== panE 2-dehydropantoate 2-reductase in Pseudomonas aeruginosa ==

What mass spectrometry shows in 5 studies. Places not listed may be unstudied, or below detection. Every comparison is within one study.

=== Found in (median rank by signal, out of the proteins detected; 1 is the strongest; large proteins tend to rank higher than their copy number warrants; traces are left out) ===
cultured cells | #1200 of 3400 (4 studies, 850 to 2100)

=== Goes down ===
oxaborole-resistant mutant 5 vs wild type, in Pseudomonas aeruginosa cultured in LB medium to early stationary phase: 2.3-fold (n=4)
oxaborole-resistant mutant 10 vs wild type, in Pseudomonas aeruginosa cultured in LB medium to early stationary phase: 2.6-fold (n=4)
nutrient-replete growth vs 48 h nitrogen starvation, in Pseudomonas aeruginosa UCBPP-PA14 cells in MOPS minimal medium: 1.8-fold (n=4)